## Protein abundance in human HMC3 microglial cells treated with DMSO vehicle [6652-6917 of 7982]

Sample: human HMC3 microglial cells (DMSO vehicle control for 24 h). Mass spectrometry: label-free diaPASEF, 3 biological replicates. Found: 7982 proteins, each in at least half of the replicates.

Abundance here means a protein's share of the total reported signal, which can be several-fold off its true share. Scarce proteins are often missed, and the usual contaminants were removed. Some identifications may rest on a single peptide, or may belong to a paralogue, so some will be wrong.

symbol	protein name	share (ppm)	found in
MTCL1	Microtubule cross-linking factor 1	7.3	3/3
AFF1	AF4/FMR2 family member 1	7.3	3/3
WDR62	WD repeat-containing protein 62	7.3	3/3
USP22	Ubiquitin carboxyl-terminal hydrolase 22	7.3	3/3
GGA2	ADP-ribosylation factor-binding protein GGA2	7.3	3/3
CFAP157	Cilia- and flagella-associated protein 157	7.3	3/3
CEBPD	CCAAT/enhancer-binding protein delta	7.3	3/3
ZNF316	Zinc finger protein 316	7.2	3/3
INPP1	Inositol polyphosphate 1-phosphatase	7.2	3/3
SLC25A17	Peroxisomal membrane protein PMP34	7.2	3/3
WDTC1	WD and tetratricopeptide repeats protein 1	7.2	3/3
GGCT	Gamma-glutamylcyclotransferase	7.2	3/3
CTDNEP1	CTD nuclear envelope phosphatase 1	7.2	3/3
RPP25	Ribonuclease P protein subunit p25	7.2	3/3
PSMG2	Proteasome assembly chaperone 2	7.2	3/3
LZTR1	Leucine-zipper-like transcriptional regulator 1	7.2	3/3
TNKS2	Poly [ADP-ribose] polymerase tankyrase-2	7.2	3/3
PARP14	Protein mono-ADP-ribosyltransferase PARP14	7.2	3/3
UGCG	Ceramide glucosyltransferase	7.2	3/3
FLT4	Vascular endothelial growth factor receptor 3	7.2	3/3
F2R	Proteinase-activated receptor 1	7.2	3/3
SURF6	Surfeit locus protein 6	7.2	3/3
KDM4D	Lysine-specific demethylase 4D	7.2	3/3
KCTD17	BTB/POZ domain-containing protein KCTD17	7.2	3/3
MANBAL	Protein MANBAL	7.2	3/3
MTR	Methionine synthase	7.2	3/3
GBA2	Non-lysosomal glucosylceramidase	7.2	3/3
SEC11C	Signal peptidase complex catalytic subunit SEC11C	7.2	3/3
ABCC5	ATP-binding cassette sub-family C member 5	7.1	3/3
PLA2G12A	Group XIIA secretory phospholipase A2	7.1	3/3
IFIH1	Interferon-induced helicase C domain-containing protein 1	7.1	3/3
SLC35C2	Solute carrier family 35 member C2	7.1	3/3
MASTL	Serine/threonine-protein kinase greatwall	7.1	3/3
AGO1	Protein argonaute-1	7.1	3/3
TTI2	TELO2-interacting protein 2	7.1	3/3
ARL14EP	ARL14 effector protein	7.1	3/3
TBCEL	Tubulin-specific chaperone cofactor E-like protein	7.1	3/3
SLX4IP	Protein SLX4IP	7.1	3/3
ZFAND2B	AN1-type zinc finger protein 2B	7.1	3/3
ERN1	Serine/threonine-protein kinase/endoribonuclease IRE1	7.1	3/3
TAF6L	TAF6-like RNA polymerase II p300/CBP-associated factor-associated factor 65 kDa subunit 6L	7.1	3/3
CTIF	CBP80/20-dependent translation initiation factor	7.1	3/3
ADCY3	Adenylate cyclase type 3	7.1	3/3
TSPAN2	Tetraspanin-2	7.1	3/3
ZNF740	Zinc finger protein 740	7.1	3/3
AXIN1	Axin-1	7.1	3/3
IRAK1	Interleukin-1 receptor-associated kinase 1	7.1	3/3
MTRR	Methionine synthase reductase	7.1	3/3
C2orf69	Mitochondrial protein C2orf69	7	3/3
NDUFA3	NADH dehydrogenase [ubiquinone] 1 alpha subcomplex subunit 3	7	3/3
RDH10	Retinol dehydrogenase 10	7	3/3
CHD5	Chromodomain-helicase-DNA-binding protein 5	7	3/3
JMJD1C	Probable JmjC domain-containing histone demethylation protein 2C	7	3/3
CEP120	Centrosomal protein of 120 kDa	7	3/3
ARIH2	E3 ubiquitin-protein ligase ARIH2	7	3/3
MDK	Midkine	7	3/3
IFT25	Intraflagellar transport protein 25 homolog	7	3/3
ELF1	ETS-related transcription factor Elf-1	7	3/3
SYVN1	E3 ubiquitin-protein ligase synoviolin	7	3/3
TLK2/TLK1	Serine/threonine-protein kinase tousled-like 2	7	3/3
FUCA2	Plasma alpha-L-fucosidase	7	3/3
ZBTB44	Zinc finger and BTB domain-containing protein 44	7	3/3
DTX2	Probable E3 ubiquitin-protein ligase DTX2	7	3/3
HAUS5	HAUS augmin-like complex subunit 5	7	3/3
ZKSCAN4	Zinc finger protein with KRAB and SCAN domains 4	7	3/3
MFSD6	Major facilitator superfamily domain-containing protein 6	7	3/3
ENDOD1	Endonuclease domain-containing 1 protein	7	3/3
CDT1	DNA replication factor Cdt1	7	3/3
HINT3	Adenosine 5'-monophosphoramidase HINT3	7	3/3
RARS2	Probable arginine--tRNA ligase, mitochondrial	7	3/3
RGP1	RAB6A-GEF complex partner protein 2	7	3/3
BLOC1S4	Biogenesis of lysosome-related organelles complex 1 subunit 4	6.9	3/3
AHR	Aryl hydrocarbon receptor	6.9	3/3
RNASEH2C	Ribonuclease H2 subunit C	6.9	3/3
ARPIN	Arpin	6.9	3/3
SLC39A1	Zinc transporter ZIP1	6.9	2/3
NUDT3	Diphosphoinositol polyphosphate phosphohydrolase 1	6.9	3/3
MSI1/MSI2	RNA-binding protein Musashi homolog 1	6.9	3/3
SLC25A23	Mitochondrial adenyl nucleotide antiporter SLC25A23	6.9	3/3
TFPT	TCF3 fusion partner	6.9	3/3
FAS	Tumor necrosis factor receptor superfamily member 6	6.9	3/3
PDGFC	Platelet-derived growth factor C	6.9	3/3
ATE1	Arginyl-tRNA--protein transferase 1	6.9	3/3
PGAP6	Post-GPI attachment to proteins factor 6	6.9	3/3
FAAP20	Fanconi anemia core complex-associated protein 20	6.9	3/3
POLR3K	DNA-directed RNA polymerase III subunit RPC10	6.9	3/3
TSEN15	tRNA-splicing endonuclease subunit Sen15	6.9	3/3
COG4	Conserved oligomeric Golgi complex subunit 4	6.9	3/3
CABLES2	CDK5 and ABL1 enzyme substrate 2	6.9	3/3
ZSCAN25	Zinc finger and SCAN domain-containing protein 25	6.9	3/3
RAB11FIP2	Rab11 family-interacting protein 2	6.9	3/3
RNF31	E3 ubiquitin-protein ligase RNF31	6.9	3/3
TMEM134	Transmembrane protein 134	6.9	3/3
LRRC32	Transforming growth factor beta activator LRRC32	6.8	3/3
MANEA	Glycoprotein endo-alpha-1,2-mannosidase	6.8	3/3
USP3	Ubiquitin carboxyl-terminal hydrolase 3	6.8	3/3
ZBTB20	Zinc finger and BTB domain-containing protein 20	6.8	3/3
TANC1	Protein TANC1	6.8	3/3
MTMR12	Myotubularin-related protein 12	6.8	3/3
MYSM1	Deubiquitinase MYSM1	6.8	3/3
RGMB	Repulsive guidance molecule B	6.8	3/3
MGAT5B	Alpha-1,6-mannosylglycoprotein 6-beta-N-acetylglucosaminyltransferase B	6.8	3/3
PACC1	Proton-activated chloride channel	6.8	3/3
SGO1	Shugoshin 1	6.8	3/3
MADD	MAP kinase-activating death domain protein	6.8	3/3
PTGIS	Prostacyclin synthase	6.8	3/3
CLDN1	Claudin-1	6.8	3/3
PUS7L	Pseudouridylate synthase PUS7L	6.8	3/3
KNTC1	Kinetochore-associated protein 1	6.8	3/3
XPO6	Exportin-6	6.8	3/3
HILPDA	Hypoxia-inducible lipid droplet-associated protein	6.8	3/3
ABR	Active breakpoint cluster region-related protein	6.8	3/3
HEMK2	Methyltransferase HEMK2	6.8	3/3
STAT5B	Signal transducer and activator of transcription 5B	6.8	3/3
POC5	Centrosomal protein POC5	6.8	3/3
MINDY4	Probable ubiquitin carboxyl-terminal hydrolase MINDY-4	6.8	3/3
COBLL1	Cordon-bleu protein-like 1	6.7	3/3
CIBAR1	CBY1-interacting BAR domain-containing protein 1	6.7	3/3
GAS6	Growth arrest-specific protein 6	6.7	3/3
NRIP1	Nuclear receptor-interacting protein 1	6.7	3/3
PKD1	Polycystin-1	6.7	3/3
DTX3L	E3 ubiquitin-protein ligase DTX3L	6.7	3/3
DNAJB9	DnaJ homolog subfamily B member 9	6.7	3/3
HAUS2	HAUS augmin-like complex subunit 2	6.7	3/3
IFT74	Intraflagellar transport protein 74 homolog	6.7	3/3
MTG2	Mitochondrial ribosome-associated GTPase 2	6.7	3/3
COMMD4	COMM domain-containing protein 4	6.7	3/3
TUBGCP6	Gamma-tubulin complex component 6	6.7	3/3
ARAF	Serine/threonine-protein kinase A-Raf	6.7	3/3
GNG11	Guanine nucleotide-binding protein G(I)/G(S)/G(O) subunit gamma-11	6.7	3/3
KCTD14	BTB/POZ domain-containing protein KCTD14	6.7	3/3
TTC7B	Tetratricopeptide repeat protein 7B	6.7	3/3
PALB2	Partner and localizer of BRCA2	6.6	3/3
ZNF827	Zinc finger protein 827	6.6	3/3
TMEM128	Transmembrane protein 128	6.6	3/3
BHLHE40	Class E basic helix-loop-helix protein 40	6.6	3/3
RPS6KB1	Ribosomal protein S6 kinase beta-1	6.6	3/3
MTBP	Mdm2-binding protein	6.6	3/3
DSTYK	Dual serine/threonine and tyrosine protein kinase	6.6	3/3
TMEM129	E3 ubiquitin-protein ligase TM129	6.6	3/3
RFWD3	E3 ubiquitin-protein ligase RFWD3	6.6	3/3
TFDP2	Transcription factor Dp-2	6.6	3/3
NMNAT1	Nicotinamide/nicotinic acid mononucleotide adenylyltransferase 1	6.6	3/3
CTDSP2	Carboxy-terminal domain RNA polymerase II polypeptide A small phosphatase 2	6.6	3/3
JRK	Jerky protein homolog	6.6	3/3
POLR3G	DNA-directed RNA polymerase III subunit RPC7	6.6	3/3
EIF1AD	Probable RNA-binding protein EIF1AD	6.6	3/3
DNMT3B	DNA (cytosine-5)-methyltransferase 3B	6.6	3/3
SPPL2B	Signal peptide peptidase-like 2B	6.6	3/3
GLRX2	Glutaredoxin-2, mitochondrial	6.6	3/3
ZNF446	Zinc finger protein 446	6.6	3/3
TUT7	Terminal uridylyltransferase 7	6.6	3/3
PRDM15	PR domain zinc finger protein 15	6.5	3/3
TMEM94	Transmembrane protein 94	6.5	3/3
LYRM2	LYR motif-containing protein 2	6.5	3/3
CLCN6	H(+)/Cl(-) exchange transporter 6	6.5	3/3
TDRP	Testis development-related protein	6.5	3/3
BST2	Bone marrow stromal antigen 2	6.5	3/3
CHKB	Choline/ethanolamine kinase	6.5	3/3
ZNF146	Zinc finger protein OZF	6.5	3/3
ITM2B	Integral membrane protein 2B	6.5	3/3
FNIP1	Folliculin-interacting protein 1	6.5	3/3
EOLA1/EOLA2	Protein EOLA1	6.5	3/3
CREB3	Cyclic AMP-responsive element-binding protein 3	6.5	3/3
S100A9	Protein S100-A9	6.5	3/3
CREB3L1	Cyclic AMP-responsive element-binding protein 3-like protein 1	6.5	3/3
KATNA1	Katanin p60 ATPase-containing subunit A1	6.5	3/3
CENPL	Centromere protein L	6.5	3/3
ZDHHC8	Palmitoyltransferase ZDHHC8	6.5	3/3
UQCR11	Cytochrome b-c1 complex subunit 10	6.5	3/3
ASTE1	Single-strand DNA endonuclease ASTE1	6.5	3/3
ZNF35	Zinc finger protein 35	6.5	3/3
RABGGTA	Geranylgeranyl transferase type-2 subunit alpha	6.4	3/3
SEMA3C	Semaphorin-3C	6.4	3/3
PRPF18	Pre-mRNA-splicing factor 18	6.4	3/3
ABL1/ABL2	Tyrosine-protein kinase ABL1	6.4	3/3
TBC1D17	TBC1 domain family member 17	6.4	3/3
CRLS1	Cardiolipin synthase (CMP-forming)	6.4	3/3
MAFK	Transcription factor MafK	6.4	3/3
CNEP1R1	Nuclear envelope phosphatase-regulatory subunit 1	6.4	3/3
CDC37L1	Hsp90 co-chaperone Cdc37-like 1	6.4	3/3
TNS2/TNS3/TNS1	Tensin-2	6.4	3/3
NBEAL1	Neurobeachin-like protein 1	6.4	3/3
MIEF2	Mitochondrial dynamics protein MID49	6.4	3/3
IRF7	Interferon regulatory factor 7	6.4	2/3
RIMOC1	RAB7A-interacting MON1-CCZ1 complex subunit 1	6.4	3/3
ST6GAL2	Beta-galactoside alpha-2,6-sialyltransferase 2	6.4	3/3
HIVEP1	Zinc finger protein 40	6.4	3/3
GSDME	Gasdermin-E	6.4	3/3
N4BP2L2	NEDD4-binding protein 2-like 2	6.4	3/3
INO80B	INO80 complex subunit B	6.4	3/3
ELP6	Elongator complex protein 6	6.4	3/3
ZNF184	Zinc finger protein 184	6.4	3/3
ACAD10	Acyl-CoA dehydrogenase family member 10	6.4	3/3
MMAA	Methylmalonic aciduria type A protein, mitochondrial	6.4	3/3
IDUA	Alpha-L-iduronidase	6.4	3/3
SLC11A2	Natural resistance-associated macrophage protein 2	6.4	3/3
WWC2	Protein WWC2	6.4	3/3
ZNF587	Zinc finger protein 587	6.3	3/3
SCNM1	Sodium channel modifier 1	6.3	3/3
RNASEH1	Ribonuclease H1	6.3	3/3
SLC2A8	Solute carrier family 2, facilitated glucose transporter member 8	6.3	3/3
UBR3	E3 ubiquitin-protein ligase UBR3	6.3	3/3
SETD1B	Histone-lysine N-methyltransferase SETD1B	6.3	3/3
ALG14	UDP-N-acetylglucosamine transferase subunit ALG14	6.3	3/3
ATP9B/ATP9A	Probable phospholipid-transporting ATPase IIB	6.3	3/3
TGIF2	Homeobox protein TGIF2	6.3	3/3
TMLHE	Trimethyllysine dioxygenase, mitochondrial	6.3	3/3
MTRF1	Peptide chain release factor 1, mitochondrial	6.3	3/3
DMAC1	Distal membrane-arm assembly complex protein 1	6.3	3/3
PITHD1	PITH domain-containing protein 1	6.3	3/3
POTEF	POTE ankyrin domain family member F	6.3	2/3
MSTO1	Protein misato homolog 1	6.3	3/3
JAG1	Protein jagged-1	6.3	3/3
TCF3	Transcription factor E2-alpha	6.3	3/3
IFIT3	Interferon-induced protein with tetratricopeptide repeats 3	6.3	3/3
LANCL2	LanC-like protein 2	6.3	3/3
ZBTB1	Zinc finger and BTB domain-containing protein 1	6.3	3/3
HOMER2	Homer protein homolog 2	6.3	3/3
ZSCAN26	Zinc finger and SCAN domain-containing protein 26	6.3	3/3
USP20	Ubiquitin carboxyl-terminal hydrolase 20	6.3	3/3
ARSJ	Arylsulfatase J	6.2	3/3
ATAD2B	ATPase family AAA domain-containing protein 2B	6.2	3/3
GPAM	Glycerol-3-phosphate acyltransferase 1, mitochondrial	6.2	3/3
TMCC2	Transmembrane and coiled-coil domains protein 2	6.2	3/3
TMEM38B	Trimeric intracellular cation channel type B	6.2	3/3
ABL2	Tyrosine-protein kinase ABL2	6.2	3/3
ZYG11B	Protein zyg-11 homolog B	6.2	3/3
TAB2	TGF-beta-activated kinase 1 and MAP3K7-binding protein 2	6.2	3/3
PGAP4	GPI-N-acetylgalactosamine transferase PGAP4	6.2	3/3
SYTL2	Synaptotagmin-like protein 2	6.2	3/3
GLI1/GLI2/GLIS3	Zinc finger protein GLI1	6.2	3/3
HBEGF	Proheparin-binding EGF-like growth factor	6.2	3/3
BCL10	B-cell lymphoma/leukemia 10	6.2	3/3
COLGALT2	Procollagen galactosyltransferase 2	6.2	3/3
ABLIM3	Actin-binding LIM protein 3	6.2	3/3
ZNFX1	NFX1-type zinc finger-containing protein 1	6.2	3/3
ZSCAN18	Zinc finger and SCAN domain-containing protein 18	6.2	3/3
TAF1C	TATA box-binding protein-associated factor RNA polymerase I subunit C	6.1	3/3
SREBF2	Sterol regulatory element-binding protein 2	6.1	3/3
KLHDC4	Kelch domain-containing protein 4	6.1	3/3
RBFA	Putative ribosome-binding factor A, mitochondrial	6.1	3/3
THAP4	Peroxynitrite isomerase THAP4	6.1	3/3
SCRN2	Secernin-2	6.1	3/3
NBPF19	NBPF family member NBPF19	6.1	3/3
COX10	Protoheme IX farnesyltransferase, mitochondrial	6.1	3/3
SLC7A11	Cystine/glutamate transporter	6.1	3/3
NCOA2	Nuclear receptor coactivator 2	6.1	3/3
CHRDL1	Chordin-like protein 1	6.1	3/3
TYSND1	Peroxisomal leader peptide-processing protease	6.1	3/3
ASMTL	Probable bifunctional dTTP/UTP pyrophosphatase/methyltransferase protein	6.1	3/3
MLH1	DNA mismatch repair protein Mlh1	6.1	3/3
KDM4A	Lysine-specific demethylase 4A	6.1	3/3
LRIG3	Leucine-rich repeats and immunoglobulin-like domains protein 3	6.1	3/3
ZNHIT6	Box C/D snoRNA protein 1	6.1	3/3
SLC35B3	Adenosine 3'-phospho 5'-phosphosulfate transporter 2	6.1	3/3
GTPBP2	GTP-binding protein 2	6.1	3/3
HAPLN3	Hyaluronan and proteoglycan link protein 3	6.1	3/3
CLK1/CLK4	Dual specificity protein kinase CLK1	6.1	3/3
VPS41	Vacuolar protein sorting-associated protein 41 homolog	6.1	3/3
ZNF639	Zinc finger protein 639	6	3/3
PDCL	Phosducin-like protein	6	3/3
RXYLT1	Ribitol-5-phosphate xylosyltransferase 1	6	3/3
TSPY2/TSPY3/TSPY4/…	Testis-specific Y-encoded protein 2	6	3/3
NCOA1	Nuclear receptor coactivator 1	6	3/3
PRR14L	Protein PRR14L	6	3/3